**NCU02076, Eukaryotic translation initiation factor 4E in Neurospora crassa**

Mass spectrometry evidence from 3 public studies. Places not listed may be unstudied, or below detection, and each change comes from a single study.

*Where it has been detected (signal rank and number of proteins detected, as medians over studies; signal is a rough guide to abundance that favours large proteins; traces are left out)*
cultured cells | #890 of 3200 (2 studies, 870 to 900)
conidia | #980 of 3600 (1 study)
mycelium | #1000 of 3600 (1 study)